## Danio rerio dnaja2a (DnaJ homolog subfamily A member 2)

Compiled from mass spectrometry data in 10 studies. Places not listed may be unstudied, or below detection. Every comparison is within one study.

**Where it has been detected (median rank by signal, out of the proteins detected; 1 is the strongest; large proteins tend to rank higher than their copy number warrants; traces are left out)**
• liver | rank 530 of 5200 (1 study)
• sperm | rank 590 of 4700 (1 study)
• testis | rank 310 of 1100 (1 study)
• endothelial cells | rank 690 of 2000 (1 study)
• PAC2 cells | rank 1300 of 6400 (1 study)
• eye | rank 920 of 2700 (1 study)
• embryo | rank 1100 of 2700 (2 studies, 560 to 1700)
• gastrointestinal tract | rank 1200 of 1700 (1 study)

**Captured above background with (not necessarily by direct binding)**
• AHA-labeled (4 mM, 48 h) vs unlabeled control — BONCAT (DBCO-agarose click) pull-downs from whole zebrafish larvae — 4.1-fold (n=3)